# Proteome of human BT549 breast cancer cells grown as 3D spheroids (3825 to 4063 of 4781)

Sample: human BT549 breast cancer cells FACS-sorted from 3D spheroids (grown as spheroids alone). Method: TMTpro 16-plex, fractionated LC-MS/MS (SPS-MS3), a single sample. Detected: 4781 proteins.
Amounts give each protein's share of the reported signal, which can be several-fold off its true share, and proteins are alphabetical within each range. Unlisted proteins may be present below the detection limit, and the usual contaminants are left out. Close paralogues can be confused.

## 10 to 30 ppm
Symbol,Protein name
AAGAB,Alpha- and gamma-adaptin-binding protein p34
ACSL5,Long-chain-fatty-acid--CoA ligase 5
AFF4,AF4/FMR2 family member 4
AFG2B,ATPase family gene 2 protein homolog B
ALKBH5,RNA demethylase ALKBH5
ANAPC10,Anaphase-promoting complex subunit 10
ANXA9,Annexin A9
AP1S2,AP-1 complex subunit sigma-2
ARAP1,"Arf-GAP with Rho-GAP domain, ANK repeat and PH domain-containing protein 1"
ARL6,ADP-ribosylation factor-like protein 6
ARMC9,LisH domain-containing protein ARMC9
ARVCF,Splicing regulator ARVCF
ATAD3A,ATPase family AAA domain-containing protein 3A
ATF1,Cyclic AMP-dependent transcription factor ATF-1
ATOX1,Copper transport protein ATOX1
ATPAF2,ATP synthase mitochondrial F1 complex assembly factor 2
B3GALT5,"Beta-1,3-galactosyltransferase 5"
BAZ1A,Bromodomain adjacent to zinc finger domain protein 1A
BCAS3,BCAS3 microtubule associated cell migration factor
BCR,Breakpoint cluster region protein
BID,BH3-interacting domain death agonist
BPHL,Serine hydrolase BPHL
C1GALT1,Glycoprotein-N-acetylgalactosamine 3-beta-galactosyltransferase 1
CACNB3,Voltage-dependent L-type calcium channel subunit beta-3
CAMK1,Calcium/calmodulin-dependent protein kinase type 1
CAPN7,Calpain-7
CARNMT1,Carnosine N-methyltransferase
CASP9,Caspase-9
CAVIN2,Caveolae-associated protein 2
CBX8,Chromobox protein homolog 8
CCDC137,Coiled-coil domain-containing protein 137
CCDC88A,Girdin
CCDC88C,Protein Daple
CDC20,Cell division cycle protein 20 homolog
CDK5RAP2,CDK5 regulatory subunit-associated protein 2
CENPP,Centromere protein P
CEP131,Centrosomal protein of 131 kDa
CFB,Complement factor B
CHAC2,Glutathione-specific gamma-glutamylcyclotransferase 2
CHD1,Chromodomain-helicase-DNA-binding protein 1
CHD1L,Chromodomain-helicase-DNA-binding protein 1-like
CHD2,Chromodomain-helicase-DNA-binding protein 2
CHMP4C,Charged multivesicular body protein 4c
CHRAC1,Chromatin accessibility complex protein 1
CIZ1,Cip1-interacting zinc finger protein
CLP1,Polyribonucleotide 5'-hydroxyl-kinase Clp1
COG2,Conserved oligomeric Golgi complex subunit 2
CSTF2,Cleavage stimulation factor subunit 2
CYTH1,Cytohesin-1
DCLK1,Serine/threonine-protein kinase DCLK1
DDA1,DET1- and DDB1-associated protein 1
DDRGK1,DDRGK domain-containing protein 1
DDX31,ATP-dependent DNA helicase DDX31
DDX51,ATP-dependent RNA helicase DDX51
DGUOK,"Deoxyguanosine kinase, mitochondrial"
DICER1,Endoribonuclease Dicer
DNAJC6,Auxilin
DNTTIP2,Deoxynucleotidyltransferase terminal-interacting protein 2
DOCK5,Dedicator of cytokinesis protein 5
DPY30,Protein dpy-30 homolog
DPYSL4,Dihydropyrimidinase-related protein 4
DYNC2I2,Cytoplasmic dynein 2 intermediate chain 2
DYNLL2,"Dynein light chain 2, cytoplasmic"
EED,Polycomb protein EED
EOGT,EGF domain-specific O-linked N-acetylglucosamine transferase
EP300,Histone acetyltransferase p300
FAM107B,Protein FAM107B
FAM120C,Constitutive coactivator of PPAR-gamma-like protein 2
FAM83D,Protein FAM83D
FARP1,"FERM, ARHGEF and pleckstrin domain-containing protein 1"
FBXW11,F-box/WD repeat-containing protein 11
FKBP8,Peptidyl-prolyl cis-trans isomerase FKBP8
FMC1,Protein FMC1 homolog
GALNT6,Polypeptide N-acetylgalactosaminyltransferase 6
GATAD2A,Transcriptional repressor p66-alpha
GATD1,Glutamine amidotransferase-like class 1 domain-containing protein 1
GFM2,"Ribosome-releasing factor 2, mitochondrial"
GGT2P,Inactive glutathione hydrolase 2
GMEB1,Glucocorticoid modulatory element-binding protein 1
GPSM2,G-protein-signaling modulator 2
GRN,Progranulin
GSK3B,Glycogen synthase kinase-3 beta
GTF2E2,Transcription initiation factor IIE subunit beta
GTPBP3,"5-taurinomethyluridine-[tRNA] synthase subunit GTPB3, mitochondrial"
HDAC3,Histone deacetylase 3
HDAC6,Protein deacetylase HDAC6
HEATR1,HEAT repeat-containing protein 1
HINT3,Adenosine 5'-monophosphoramidase HINT3
IGLL1,Immunoglobulin lambda-like polypeptide 1
INO80C,INO80 complex subunit C
INTS1,Integrator complex subunit 1
INTS11,Integrator complex subunit 11
INTS4,Integrator complex subunit 4
IPO13,Importin-13
IRF2BP1,Interferon regulatory factor 2-binding protein 1
ISCA2,"Iron-sulfur cluster assembly 2 homolog, mitochondrial"
KIF23,Kinesin-like protein KIF23
KLHDC3,Kelch domain-containing protein 3
KRAS,GTPase KRas
LIMD1,LIM domain-containing protein 1
LPP,Lipoma-preferred partner
LSM7,U6 snRNA-associated Sm-like protein LSm7
LTV1,Protein LTV1 homolog
LY75,Lymphocyte antigen 75
LYAR,Cell growth-regulating nucleolar protein
M6PR,Cation-dependent mannose-6-phosphate receptor
MAP4K5,Mitogen-activated protein kinase kinase kinase kinase 5
MB,Myoglobin
ME3,"NADP-dependent malic enzyme, mitochondrial"
MEF2D,Myocyte-specific enhancer factor 2D
MELTF,Melanotransferrin
MET,Hepatocyte growth factor receptor
METTL13,eEF1A lysine and N-terminal methyltransferase
MICALL1,MICAL-like protein 1
MICU1,"Calcium uptake protein 1, mitochondrial"
MIER1,Mesoderm induction early response protein 1
MKLN1,Muskelin
MLYCD,"Malonyl-CoA decarboxylase, mitochondrial"
MMTAG2,Multiple myeloma tumor-associated protein 2
MORC3,MORC family CW-type zinc finger protein 3
MRPL23,Large ribosomal subunit protein uL23m
MRPL33,Large ribosomal subunit protein bL33m
MRPS11,Small ribosomal subunit protein uS11m
MRPS14,Small ribosomal subunit protein uS14m
MSRA,Mitochondrial peptide methionine sulfoxide reductase
MTCL2,Microtubule cross-linking factor 2
MTMR2,"Phosphatidylinositol-3,5-bisphosphate 3-phosphatase MTMR2"
MYD88,Myeloid differentiation primary response protein MyD88
N4BP1,NEDD4-binding protein 1
NADSYN1,Glutamine-dependent NAD(+) synthetase
NAF1,H/ACA ribonucleoprotein complex non-core subunit NAF1
NBAS,NBAS subunit of NRZ tethering complex
NCAPH2,Condensin-2 complex subunit H2
NEDD1,Protein NEDD1
NFKBIB,NF-kappa-B inhibitor beta
NFX1,Transcriptional repressor NF-X1
NHSL3,NHS-like protein 3
NKAP,NF-kappa-B-activating protein
NMRAL1,NmrA-like family domain-containing protein 1
NSUN5,28S rRNA (cytosine-C(5))-methyltransferase
NUB1,NEDD8 ultimate buster 1
NVL,Nuclear valosin-containing protein-like
OSBPL10,Oxysterol-binding protein-related protein 10
OTUD7B,OTU domain-containing protein 7B
OXNAD1,Oxidoreductase NAD-binding domain-containing protein 1
OXSM,"3-oxoacyl-[acyl-carrier-protein] synthase, mitochondrial"
PANK3,Pantothenate kinase 3
PARP12,Protein mono-ADP-ribosyltransferase PARP12
PARP14,Protein mono-ADP-ribosyltransferase PARP14
PARP9,Protein mono-ADP-ribosyltransferase PARP9
PDXP,Chronophin
PHC2,Polyhomeotic-like protein 2
PHIP,PH-interacting protein
PHLDB1,Pleckstrin homology-like domain family B member 1
PHYH,"Phytanoyl-CoA dioxygenase, peroxisomal"
PIK3C3,Phosphatidylinositol 3-kinase catalytic subunit type 3
PJA2,E3 ubiquitin-protein ligase Praja-2
PLCD1,"1-phosphatidylinositol 4,5-bisphosphate phosphodiesterase delta-1"
PLEKHA2,Pleckstrin homology domain-containing family A member 2
PLEKHA6,Pleckstrin homology domain-containing family A member 6
PLP2,Proteolipid protein 2
PMS1,PMS1 protein homolog 1
PMS2,Mismatch repair endonuclease PMS2
POLG,DNA polymerase subunit gamma-1
POLR2D,DNA-directed RNA polymerase II subunit RPB4
PPP1R10,Serine/threonine-protein phosphatase 1 regulatory subunit 10
PPP1R9A,Neurabin-1
PPP2R3C,Serine/threonine-protein phosphatase 2A regulatory subunit B'' subunit gamma
PRPF39,Pre-mRNA-processing factor 39
PRPF40B,Pre-mRNA-processing factor 40 homolog B
PRUNE1,Exopolyphosphatase PRUNE1
PRXL2B,Prostamide/prostaglandin F synthase
PTS,6-pyruvoyl tetrahydrobiopterin synthase
RABGAP1L,Rab GTPase-activating protein 1-like
RAD23A,UV excision repair protein RAD23 homolog A
RAPH1,Ras-associated and pleckstrin homology domains-containing protein 1
RB1,Retinoblastoma-associated protein
RBMS2,"RNA-binding motif, single-stranded-interacting protein 2"
RFC1,Replication factor C subunit 1
RIN1,Ras and Rab interactor 1
RMDN3,Regulator of microtubule dynamics protein 3
RNASEH2C,Ribonuclease H2 subunit C
RPS6KA4,Ribosomal protein S6 kinase alpha-4
RTN3,Reticulon-3
SCRN3,Secernin-3
SCYL3,Protein-associating with the carboxyl-terminal domain of ezrin
SDR39U1,Epimerase family protein SDR39U1
SEMA4G,Semaphorin-4G
SETD2,Histone-lysine N-methyltransferase SETD2
SGSH,N-sulphoglucosamine sulphohydrolase
SH2D4A,SH2 domain-containing protein 4A
SHB,SH2 domain-containing adapter protein B
SIPA1L3,Signal-induced proliferation-associated 1-like protein 3
SIRT2,NAD-dependent protein deacetylase sirtuin-2
SLAIN2,SLAIN motif-containing protein 2
SMPD1,Sphingomyelin phosphodiesterase
SNX16,Sorting nexin-16
SOWAHC,Ankyrin repeat domain-containing protein SOWAHC
SPOUT1,28S rRNA (uridine-N(3))-methyltransferase
STX16,Syntaxin-16
SUMO2,Small ubiquitin-related modifier 2
SYPL1,Synaptophysin-like protein 1
TAMM41,"Phosphatidate cytidylyltransferase, mitochondrial"
TANGO2,Transport and Golgi organization protein 2 homolog
TBC1D10A,TBC1 domain family member 10A
TBC1D23,TBC1 domain family member 23
TCEA3,Transcription elongation factor A protein 3
TCP11L1,T-complex protein 11-like protein 1
TDP2,Tyrosyl-DNA phosphodiesterase 2
TDRD7,Tudor domain-containing protein 7
TECPR2,Tectonin beta-propeller repeat-containing protein 2
TGS1,Trimethylguanosine synthase
THNSL1,Threonine synthase-like 1
TLK1,Serine/threonine-protein kinase tousled-like 1
TLK2,Serine/threonine-protein kinase tousled-like 2
TMED2,Transmembrane emp24 domain-containing protein 2
TMEM43,Transmembrane protein 43
TNRC6B,Trinucleotide repeat-containing gene 6B protein
TOPBP1,DNA topoisomerase 2-binding protein 1
TRMT11,tRNA (guanine(10)-N(2))-methyltransferase TRMT11
TRMU,Mitochondrial tRNA-specific 2-thiouridylase 1
TSEN2,tRNA-splicing endonuclease subunit Sen2
TXNL4B,Thioredoxin-like protein 4B
UBE2B,Ubiquitin-conjugating enzyme E2 B
UBE2G1,Ubiquitin-conjugating enzyme E2 G1
UNC13D,Protein unc-13 homolog D
USP36,Ubiquitin carboxyl-terminal hydrolase 36
WDR91,WD repeat-containing protein 91
YIPF4,Protein YIPF4
YY1,Transcriptional repressor protein YY1
ZC3HAV1L,Zinc finger CCCH-type antiviral protein 1-like
ZFYVE21,Zinc finger FYVE domain-containing protein 21
ZMYM3,Zinc finger MYM-type protein 3
ZNF574,Zinc finger protein 574
ZNF592,Zinc finger protein 592
ZNF706,Zinc finger protein 706
ZNG1E,Zinc-regulated GTPase metalloprotein activator 1E
ZYG11B,Protein zyg-11 homolog B

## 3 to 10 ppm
Gene name,Name
CRIPT,Cysteine-rich PDZ-binding protein